# TB927.1.4050 (ser/thr protein phosphatase, putative), Trypanosoma brucei [Tb927.1.4050]

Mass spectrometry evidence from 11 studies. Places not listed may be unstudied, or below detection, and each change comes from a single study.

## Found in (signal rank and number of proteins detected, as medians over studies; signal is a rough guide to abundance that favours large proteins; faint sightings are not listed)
bloodstream-form parasites (Trypanosoma brucei brucei with Mus musculus); no. 920 of 5300 (1 study)
bloodstream form; no. 960 of 3900 (1 study)
cultured cells; no. 980 of 3500 (7 studies, 740 to 1600)

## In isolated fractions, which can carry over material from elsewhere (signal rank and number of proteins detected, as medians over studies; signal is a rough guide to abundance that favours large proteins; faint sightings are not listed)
cultured cells, mitochondria-enriched fraction; no. 640 of 3000 (2 studies, 460 to 820)